**Effect of ranolazine on lipids of vemurafenib-resistant human A375 melanoma cells (negative-ion LC-MS)**

A375 melanoma cells that had acquired resistance to the BRAF inhibitor vemurafenib were compared with and without the anti-anginal drug ranolazine. Ranolazine is a late sodium current blocker in heart muscle, but these melanoma cells express negligible amounts of the relevant cardiac sodium channels, so that mechanism is unlikely to explain its effects here. It is also described as a partial inhibitor of fatty acid oxidation. The study proposes that resistant melanoma cells depend on fatty acid oxidation.

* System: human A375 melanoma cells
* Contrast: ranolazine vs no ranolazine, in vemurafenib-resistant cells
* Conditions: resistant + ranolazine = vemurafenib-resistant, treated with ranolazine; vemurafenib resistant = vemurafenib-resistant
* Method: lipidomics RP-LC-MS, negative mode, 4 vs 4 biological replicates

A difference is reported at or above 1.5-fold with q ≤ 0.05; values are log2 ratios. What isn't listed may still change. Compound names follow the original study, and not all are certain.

Of 224 compounds tested, 47 were higher and 41 lower in “resistant + ranolazine” than in “vemurafenib resistant”.

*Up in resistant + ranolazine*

| molecule | log2 ratio | consistent replicates | q |
| --- | --- | --- | --- |
| PC O-18:1_18:1 | +2.8 | 4/4 | 4e-08 |
| PC 18:1_24:0 | +2.7 | 4/4 | 6e-08 |
| PC O-18:2_18:1 | +2.5 | 4/4 | 4e-08 |
| PC 18:1_24:1 | +2.2 | 4/4 | 6e-07 |
| PC O-18:1_16:0 | +2.2 | 4/4 | 4e-08 |
| PC O-18:1_20:4 | +2.2 | 4/4 | 2e-07 |
| PE O-16:1_20:5 | +1.9 | 4/4 | 4e-08 |
| PC 16:0_24:1 | +1.9 | 4/4 | 9e-06 |
| PC 18:1_22:1 | +1.9 | 4/4 | 5e-05 |
| PS 18:1_24:0 | +1.8 | 4/4 | 4e-08 |
| Hex3Cer 34:1;O2 | +1.8 | 4/4 | 3e-05 |
| PC O-16:0_14:0 | +1.8 | 4/4 | 6e-06 |
| PC 20:1_18:1 | +1.8 | 4/4 | 4e-08 |
| PC O-20:0_16:0 | +1.7 | 4/4 | 5e-06 |
| PC O-16:0_16:0 | +1.7 | 4/4 | 5e-07 |
| PC 18:2_22:6 | +1.7 | 4/4 | 2e-05 |
| PC O-16:0_16:1 | +1.6 | 4/4 | 0.008 |
| PE O-18:2_18:1 | +1.6 | 4/4 | 0.002 |
| PE O-18:1_18:1 | +1.6 | 4/4 | 0.002 |
| PI 39:3 | +1.5 | 4/4 | 1e-06 |
| PC O-18:1_22:5 | +1.5 | 4/4 | 9e-05 |
| PE O-38:2 | +1.4 | 4/4 | 5e-05 |
| HexCer 16:0;O3/20:5 | +1.4 | 4/4 | 0.001 |
| PG 18:1_22:6 | +1.4 | 4/4 | 0.0003 |
| PC 16:0_22:1 | +1.4 | 4/4 | 0.0008 |
| PE O-18:1_22:5 | +1.3 | 4/4 | 0.0005 |
| PI 18:0_20:2 | +1.2 | 4/4 | 4e-05 |
| PI 18:0_20:3 | +1.2 | 4/4 | 6e-07 |
| GM1 42:2;O2 | +1.1 | 4/4 | 5e-05 |
| LPC 18:1 or MLCL 52:4 | +1.1 | 4/4 | 0.003 |
| Cer 18:2;O2/16:0 | +1.1 | 4/4 | 0.0005 |
| SM 34:2;O2 | +1.0 | 4/4 | 0.0004 |
| PE O-18:1_22:4 | +1.0 | 4/4 | 2e-06 |
| PC 16:1_16:1 | +0.9 | 4/4 | 0.002 |
| SM 34:1;O2 | +0.9 | 4/4 | 9e-06 |
| LPC 16:0 | +0.8 | 4/4 | 0.006 |
| MLCL 48:2 | +0.8 | 4/4 | 0.006 |
| PC O-16:0_20:4 | +0.8 | 4/4 | 0.04 |
| PE O-16:1_22:6 | +0.8 | 4/4 | 0.005 |
| PC 18:1_20:2 | +0.7 | 4/4 | 7e-06 |
| PS 18:0_20:3 | +0.7 | 4/4 | 1e-05 |
| LPE 18:1 | +0.7 | 4/4 | 0.009 |
| CL 17:1_18:1_18:1_18:2 | +0.7 | 4/4 | 2e-05 |
| PI 18:0_20:4 | +0.7 | 4/4 | 0.004 |
| PC 18:1_22:6 | +0.7 | 4/4 | 2e-05 |
| LPI 18:0 | +0.6 | 4/4 | 0.0001 |
| CL 79:6 or PE O-18:1_22:6 | +0.6 | 4/4 | 2e-05 |

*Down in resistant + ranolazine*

| name | log2 ratio | consistent replicates | q |
| --- | --- | --- | --- |
| HexCer 36:1;O2 | -5.0 | 4/4 | 1e-05 |
| GD1a 42:2;O2 | -4.6 | 4/4 | 4e-08 |
| Hex2Cer 40:1;O2 | -4.5 | 4/4 | 4e-06 |
| GM3 42:2;O2 | -4.4 | 4/4 | 1e-06 |
| Hex2Cer 42:2;O2 | -3.2 | 4/4 | 6e-07 |
| HexCer 18:1;O2/22:0 | -3.0 | 4/4 | 2e-06 |
| Hex2Cer 42:1;O2 | -2.7 | 4/4 | 3e-06 |
| HexCer 41:1;O2 | -2.3 | 4/4 | 6e-08 |
| HexCer 18:1;O2/24:0 | -2.0 | 4/4 | 4e-08 |
| HexCer 18:1;O2/24:1 | -1.9 | 4/4 | 4e-08 |
| Cer 18:1;O2/18:0 | -1.8 | 4/4 | 6e-05 |
| PE 17:0_20:4 | -1.5 | 4/4 | 5e-05 |
| CL 76:7 | -1.5 | 4/4 | 5e-05 |
| Cer 36:1;O2 | -1.5 | 4/4 | 0.0004 |
| PI 16:0_16:1 | -1.3 | 4/4 | 0.0003 |
| PI 16:1_18:1 | -1.3 | 4/4 | 2e-05 |
| PI 17:1_18:1 | -1.3 | 4/4 | 0.0003 |
| PS 18:0_20:4 | -1.2 | 4/4 | 0.0002 |
| CL 73:5 | -1.2 | 4/4 | 0.004 |
| Hex2Cer 34:1;O2 | -1.2 | 4/4 | 2e-05 |
| PE 18:1_20:2 | -1.1 | 4/4 | 1e-06 |
| PE 18:0_20:4 | -1.1 | 4/4 | 0.001 |
| PG 15:0_18:1 | -1.1 | 4/4 | 0.02 |
| Cer 18:1;O2/22:0 | -1.1 | 4/4 | 9e-07 |
| PE 16:0_20:4 | -1.0 | 4/4 | 0.003 |
| CL 74:7 | -1.0 | 4/4 | 7e-05 |
| PC 18:1_20:4 | -1.0 | 4/4 | 0.0005 |
| PI 17:0_18:1 | -1.0 | 4/4 | 0.003 |
| SM 36:1;O2 | -1.0 | 4/4 | 5e-07 |
| CL 78:7 | -0.9 | 4/4 | 0.01 |
| Cer 18:2;O2/18:0 | -0.9 | 4/4 | 0.007 |
| PC O-20:0_18:1 | -0.9 | 4/4 | 0.001 |
| PI 16:0_20:4 | -0.8 | 4/4 | 0.004 |
| PC 17:1_20:4 | -0.8 | 4/4 | 6e-05 |
| PC 16:0_22:4 | -0.8 | 4/4 | 0.02 |
| PE 18:1_22:0 | -0.7 | 4/4 | 9e-06 |
| PC 17:0_20:4 | -0.6 | 4/4 | 0.005 |
| PI 18:1_22:6 | -0.6 | 4/4 | 0.002 |
| PE 16:1_18:1 | -0.6 | 4/4 | 0.01 |
| HexCer 16:0;O2/18:1 | -0.6 | 4/4 | 0.03 |
| CL 15:0_18:1_16:0_18:1 | -0.6 | 4/4 | 0.0001 |

The strongest decreases are in glycosphingolipids: hexosylceramides, dihexosylceramides and the gangliosides GM3 and GD1a, along with some ceramides. Increases are concentrated in ether-linked phosphatidylcholines and phosphatidylethanolamines, and in phosphatidylcholines carrying very long chains such as 24:0, 24:1 and 22:1. Ranolazine's molecular target in lipid metabolism is not established, so these shifts may not stem from reduced fatty acid oxidation alone.